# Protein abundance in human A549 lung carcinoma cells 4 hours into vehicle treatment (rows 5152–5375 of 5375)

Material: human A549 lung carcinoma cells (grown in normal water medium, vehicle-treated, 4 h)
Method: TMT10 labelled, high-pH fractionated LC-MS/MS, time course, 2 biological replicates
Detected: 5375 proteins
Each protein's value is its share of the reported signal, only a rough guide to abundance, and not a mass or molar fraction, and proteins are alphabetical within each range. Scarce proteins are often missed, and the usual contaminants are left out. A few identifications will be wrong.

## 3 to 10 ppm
ABCB8 Mitochondrial potassium channel ATP-binding subunit [Q9NUT2]
ABTB3 Ankyrin repeat- and BTB/POZ domain-containing protein 3 [A6QL63]
ACSS1 Acetyl-coenzyme A synthetase 2-like, mitochondrial [Q9NUB1]
ARHGEF12 Rho guanine nucleotide exchange factor 12 [Q9NZN5]
CCDC85C Coiled-coil domain-containing protein 85C [A6NKD9]
CD276 CD276 antigen [Q5ZPR3]
CDCA3 Cell division cycle-associated protein 3 [Q99618]
CDYL Chromodomain Y-like protein [Q9Y232]
CLCN7 H(+)/Cl(-) exchange transporter 7 [P51798]
CLGN Calmegin [O14967]
COG1 Conserved oligomeric Golgi complex subunit 1 [Q8WTW3]
COMMD8 COMM domain-containing protein 8 [Q9NX08]
COQ3 Ubiquinone biosynthesis O-methyltransferase, mitochondrial [Q9NZJ6]
COX17 Cytochrome c oxidase copper chaperone [Q14061]
CPSF4 Cleavage and polyadenylation specificity factor subunit 4 [O95639]
CSGALNACT1 Chondroitin sulfate N-acetylgalactosaminyltransferase 1 [Q8TDX6]
CXXC1 CXXC-type zinc finger protein 1 [Q9P0U4]
CYB5R4 Cytochrome b5 reductase 4 [Q7L1T6]
DCAKD Dephospho-CoA kinase domain-containing protein [Q8WVC6]
DCP1A mRNA-decapping enzyme 1A [Q9NPI6]
DCP1B mRNA-decapping enzyme 1B [Q8IZD4]
DHTKD1 2-oxoadipate dehydrogenase complex component E1 [Q96HY7]
DIS3L DIS3-like exonuclease 1 [Q8TF46]
DNAAF2 Protein kintoun [Q9NVR5]
DNTTIP1 Deoxynucleotidyltransferase terminal-interacting protein 1 [Q9H147]
DPP7 Dipeptidyl peptidase 2 [Q9UHL4]
DYNLT1 Dynein light chain Tctex-type 1 [P63172]
EIF2AK4 eIF-2-alpha kinase GCN2 [Q9P2K8]
EP300 Histone acetyltransferase p300 [Q09472]
EPPK1 Epiplakin [P58107]
EYA3 Protein phosphatase EYA3 [Q99504]
FAAH2 Fatty-acid amide hydrolase 2 [Q6GMR7]
FAM76B Protein FAM76B [Q5HYJ3]
FBXW11 F-box/WD repeat-containing protein 11 [Q9UKB1]
FSAF1 40S small subunit processome assembly factor 1 [Q8NDD1]
GEMIN6 Gem-associated protein 6 [Q8WXD5]
GEMIN7 Gem-associated protein 7 [Q9H840]
GPR107 Protein GPR107 [Q5VW38]
GSTCD Glutathione S-transferase C-terminal domain-containing protein [Q8NEC7]
GTF3C6 General transcription factor 3C polypeptide 6 [Q969F1]
HAUS1 HAUS augmin-like complex subunit 1 [Q96CS2]
HECTD4 HECT domain E3 ubiquitin protein ligase 4 [F8VU57]
ICE2 Little elongation complex subunit 2 [Q659A1]
IGF2 Insulin-like growth factor 2 [P01344]
INAVA Innate immunity activator protein [Q3KP66]
ING2 Inhibitor of growth protein 2 [Q9H160]
IPO13 Importin-13 [O94829]
KANSL3 KAT8 regulatory NSL complex subunit 3 [Q9P2N6]
KIRREL1 Kin of IRRE-like protein 1 [Q96J84]
KLC4 Kinesin light chain 4 [Q9NSK0]
KMT2B Histone-lysine N-methyltransferase 2B [Q9UMN6]
LPCAT2 Lysophosphatidylcholine acyltransferase 2 [Q7L5N7]
MAEA E3 ubiquitin-protein transferase MAEA [Q7L5Y9]
MAGI3 Membrane-associated guanylate kinase, WW and PDZ domain-containing protein 3 [Q5TCQ9]
MCEE Methylmalonyl-CoA epimerase, mitochondrial [Q96PE7]
MED18 Mediator of RNA polymerase II transcription subunit 18 [Q9BUE0]
MED8 Mediator of RNA polymerase II transcription subunit 8 [Q96G25]
MGAT1 Alpha-1,3-mannosyl-glycoprotein 2-beta-N-acetylglucosaminyltransferase [P26572]
MINK1/TNIK Misshapen-like kinase 1 [Q8N4C8]
MIS12 Protein MIS12 homolog [Q9H081]
MT-CYB Cytochrome b [P00156]
MTG1 Mitochondrial ribosome-associated GTPase 1 [Q9BT17]
MYO1D Unconventional myosin-Id [O94832]
MZT2B/MZT2A Mitotic-spindle organizing protein 2B [Q6NZ67]
NABP2 SOSS complex subunit B1 [Q9BQ15]
NDUFB1 NADH dehydrogenase [ubiquinone] 1 beta subcomplex subunit 1 [O75438]
NFKBIE NF-kappa-B inhibitor epsilon [O00221]
NFYB Nuclear transcription factor Y subunit beta [P25208]
NKIRAS2 NF-kappa-B inhibitor-interacting Ras-like protein 2 [Q9NYR9]
NOL3 Nucleolar protein 3 [O60936]
NXT2/NXT1 NTF2-related export protein 2 [Q9NPJ8]
OBSL1 Obscurin-like protein 1 [O75147]
OPLAH 5-oxoprolinase [O14841]
OSGEPL1 tRNA N6-adenosine threonylcarbamoyltransferase, mitochondrial [Q9H4B0]
OSTF1 Osteoclast-stimulating factor 1 [Q92882]
PDIA5 Protein disulfide-isomerase A5 [Q14554]
POGK Pogo transposable element with KRAB domain [Q9P215]
POLR2J2/POLR2J DNA-directed RNA polymerase II subunit RPB11-b1 [Q9GZM3]
POLR2K DNA-directed RNA polymerases I, II, and III subunit RPABC4 [P53803]
PPM1H Protein phosphatase 1H [Q9ULR3]
PPP1R14B Protein phosphatase 1 regulatory subunit 14B [Q96C90]
PRKAR1B cAMP-dependent protein kinase type I-beta regulatory subunit [P31321]
PRKCD Protein kinase C delta type [Q05655]
QTRT2 Queuine tRNA-ribosyltransferase accessory subunit 2 [Q9H974]
RANBP10 Ran-binding protein 10 [Q6VN20]
RANBP9 Ran-binding protein 9 [Q96S59]
RBM24/RBM38 RNA-binding protein 24 [Q9BX46]
RBM33 RNA-binding protein 33 [Q96EV2]
REL Proto-oncogene c-Rel [Q04864]
RETREG2 Reticulophagy regulator 2 [Q8NC44]
RP9 Retinitis pigmentosa 9 protein [Q8TA86]
RPAP1 RNA polymerase II-associated protein 1 [Q9BWH6]
RPP25 Ribonuclease P protein subunit p25 [Q9BUL9]
RPP40 Ribonuclease P protein subunit p40 [O75818]
SCAMP2 Secretory carrier-associated membrane protein 2 [O15127]
SCFD2 Sec1 family domain-containing protein 2 [Q8WU76]
SEC14L1 SEC14-like protein 1 [Q92503]
SLC25A19 Mitochondrial thiamine pyrophosphate carrier [Q9HC21]
SLC31A1 High affinity copper uptake protein 1 [O15431]
SLC38A10 Solute carrier family 38 member 10 [Q9HBR0]
SMG6 Telomerase-binding protein EST1A [Q86US8]
SNAP25 Synaptosomal-associated protein 25 [P60880]
SNX8 Sorting nexin-8 [Q9Y5X2]
SOCS6 Suppressor of cytokine signaling 6 [O14544]
SPPL2A Signal peptide peptidase-like 2A [Q8TCT8]
STAMBPL1 AMSH-like protease [Q96FJ0]
STAT2 Signal transducer and activator of transcription 2 [P52630]
STAT6 Signal transducer and activator of transcription 6 [P42226]
SYVN1 E3 ubiquitin-protein ligase synoviolin [Q86TM6]
TASOR2 Protein TASOR 2 [Q5VWN6]
TBC1D22A TBC1 domain family member 22A [Q8WUA7]
TCF12 Transcription factor 12 [Q99081]
TERF2 Telomeric repeat-binding factor 2 [Q15554]
TLK1 Serine/threonine-protein kinase tousled-like 1 [Q9UKI8]
TMEM165 Putative divalent cation/proton antiporter TMEM165 [Q9HC07]
TMEM9 Proton-transporting V-type ATPase complex assembly regulator TMEM9 [Q9P0T7]
TOE1 Target of EGR1 protein 1 [Q96GM8]
TRADD Tumor necrosis factor receptor type 1-associated DEATH domain protein [Q15628]
TRAPPC11 Trafficking protein particle complex subunit 11 [Q7Z392]
TRIM9 E3 ubiquitin-protein ligase TRIM9 [Q9C026]
TSC22D4 TSC22 domain family protein 4 [Q9Y3Q8]
TSPAN3 Tetraspanin-3 [O60637]
TUBGCP5 Gamma-tubulin complex component 5 [Q96RT8]
TVP23C/TVP23B Golgi apparatus membrane protein TVP23 homolog C [Q96ET8]
UPK1B Uroplakin-1b [O75841]
USP40 Ubiquitin carboxyl-terminal hydrolase 40 [Q9NVE5]
WASHC2A WASH complex subunit 2A [Q641Q2]
WWC2 Protein WWC2 [Q6AWC2]
ZMYM2 Zinc finger MYM-type protein 2 [Q9UBW7]
ZMYND11 Zinc finger MYND domain-containing protein 11 [Q15326]
ZNF574 Zinc finger protein 574 [Q6ZN55]
ZNF592 Zinc finger protein 592 [Q92610]
ZNF773/ZNF134/ZNF547/… Zinc finger protein 773 [Q6PK81]

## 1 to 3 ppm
ABHD17B Alpha/beta hydrolase domain-containing protein 17B [Q5VST6]
ADGRE5 Adhesion G protein-coupled receptor E5 [P48960]
ALG11 GDP-Man:Man(3)GlcNAc(2)-PP-Dol alpha-1,2-mannosyltransferase [Q2TAA5]
AMIGO2 Amphoterin-induced protein 2 [Q86SJ2]
ANKRD13A Ankyrin repeat domain-containing protein 13A [Q8IZ07]
ARV1 Protein ARV1 [Q9H2C2]
BCKDHB 2-oxoisovalerate dehydrogenase subunit beta, mitochondrial [P21953]
BLOC1S3 Biogenesis of lysosome-related organelles complex 1 subunit 3 [Q6QNY0]
BRD1 Bromodomain-containing protein 1 [O95696]
C18orf21 UPF0711 protein C18orf21 [Q32NC0]
C7orf25 UPF0415 protein C7orf25 [Q9BPX7]
CAMKK1 Calcium/calmodulin-dependent protein kinase kinase 1 [Q8N5S9]
CCNDBP1 Cyclin-D1-binding protein 1 [O95273]
COG8 Conserved oligomeric Golgi complex subunit 8 [Q96MW5]
DAGLB Diacylglycerol lipase-beta [Q8NCG7]
ESS2 Splicing factor ESS-2 homolog [Q96DF8]
EXOG Nuclease EXOG, mitochondrial [Q9Y2C4]
FAM111A Serine protease FAM111A [Q96PZ2]
FBXO4 F-box only protein 4 [Q9UKT5]
FGD6 FYVE, RhoGEF and PH domain-containing protein 6 [Q6ZV73]
FUCA2 Plasma alpha-L-fucosidase [Q9BTY2]
GON7 EKC/KEOPS complex subunit GON7 [Q9BXV9]
GPCPD1 Glycerophosphocholine phosphodiesterase GPCPD1 [Q9NPB8]
HAUS3 HAUS augmin-like complex subunit 3 [Q68CZ6]
IFT57 Intraflagellar transport protein 57 homolog [Q9NWB7]
IL13RA1 Interleukin-13 receptor subunit alpha-1 [P78552]
INTS8 Integrator complex subunit 8 [Q75QN2]
LCOR Ligand-dependent corepressor [Q96JN0]
MASTL Serine/threonine-protein kinase greatwall [Q96GX5]
MED21 Mediator of RNA polymerase II transcription subunit 21 [Q13503]
MFN1 Mitofusin-1 [Q8IWA4]
MINDY3 Ubiquitin carboxyl-terminal hydrolase MINDY-3 [Q9H8M7]
MIS18BP1 Mis18-binding protein 1 [Q6P0N0]
MPI Mannose-6-phosphate isomerase [P34949]
MTG2 Mitochondrial ribosome-associated GTPase 2 [Q9H4K7]
MVK Mevalonate kinase [Q03426]
NAA38 N-alpha-acetyltransferase 38, NatC auxiliary subunit [Q9BRA0]
NAF1 H/ACA ribonucleoprotein complex non-core subunit NAF1 [Q96HR8]
NDUFAF1 Complex I intermediate-associated protein 30, mitochondrial [Q9Y375]
NDUFC1 NADH dehydrogenase [ubiquinone] 1 subunit C1, mitochondrial [O43677]
NFXL1 NF-X1-type zinc finger protein NFXL1 [Q6ZNB6]
NSMAF Protein FAN [Q92636]
NUF2 Kinetochore protein Nuf2 [Q9BZD4]
PAN3 PAN2-PAN3 deadenylation complex subunit PAN3 [Q58A45]
PANX1 Pannexin-1 [Q96RD7]
PDK3 [Pyruvate dehydrogenase (acetyl-transferring)] kinase isozyme 3, mitochondrial [Q15120]
PHC2 Polyhomeotic-like protein 2 [Q8IXK0]
PHC3 Polyhomeotic-like protein 3 [Q8NDX5]
POGLUT3 Protein O-glucosyltransferase 3 [Q7Z4H8]
POU2F1/POU2F2 POU domain, class 2, transcription factor 1 [P14859]
PSMB10 Proteasome subunit beta type-10 [P40306]
PSMB8 Proteasome subunit beta type-8 [P28062]
RAB24 Ras-related protein Rab-24 [Q969Q5]
RABL3 Rab-like protein 3 [Q5HYI8]
RAP1A Ras-related protein Rap-1A [P62834]
RAPH1 Ras-associated and pleckstrin homology domains-containing protein 1 [Q70E73]
RASA1 Ras GTPase-activating protein 1 [P20936]
RASAL2 Ras GTPase-activating protein nGAP [Q9UJF2]
RMI1 RecQ-mediated genome instability protein 1 [Q9H9A7]
RNF10 E3 ubiquitin-protein ligase RNF10 [Q8N5U6]
SMIM20 Small integral membrane protein 20 [Q8N5G0]
SMYD3 Histone-lysine N-methyltransferase SMYD3 [Q9H7B4]
SQLE Squalene monooxygenase [Q14534]
TAFAZZIN Tafazzin [Q16635]
TANC2 Protein TANC2 [Q9HCD6]
TCEAL1 Transcription elongation factor A protein-like 1 [Q15170]
TGFBRAP1 Transforming growth factor-beta receptor-associated protein 1 [Q8WUH2]
THAP12 52 kDa repressor of the inhibitor of the protein kinase [O43422]
TIMP2 Metalloproteinase inhibitor 2 [P16035]
TOPBP1 DNA topoisomerase 2-binding protein 1 [Q92547]
TSC22D1 TSC22 domain family protein 1 [Q15714]
TTC19 Tetratricopeptide repeat protein 19, mitochondrial [Q6DKK2]
USP1 Ubiquitin carboxyl-terminal hydrolase 1 [O94782]
VPS37A Vacuolar protein sorting-associated protein 37A [Q8NEZ2]
WDR55 WD repeat-containing protein 55 [Q9H6Y2]
ZMYM4 Zinc finger MYM-type protein 4 [Q5VZL5]
ZNHIT3 Zinc finger HIT domain-containing protein 3 [Q15649]

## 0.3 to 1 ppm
ATPAF1 ATP synthase mitochondrial F1 complex assembly factor 1 [Q5TC12]
CRYZL1 Quinone oxidoreductase-like protein 1 [O95825]
CTNNAL1 Alpha-catulin [Q9UBT7]
EREG Proepiregulin [O14944]
HTT Huntingtin [P42858]
LAMTOR5 Ragulator complex protein LAMTOR5 [O43504]
MAX Protein max [P61244]
MAZ Myc-associated zinc finger protein [P56270]
NOL4L/NOL4 Nucleolar protein 4-like [Q96MY1]
POLE4 DNA polymerase epsilon subunit 4 [Q9NR33]

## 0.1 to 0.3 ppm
CLN3 Battenin [Q13286]
INTS5 Integrator complex subunit 5 [Q6P9B9]
ITM2B Integral membrane protein 2B [Q9Y287]
SLC7A6 Y+L amino acid transporter 2 [Q92536]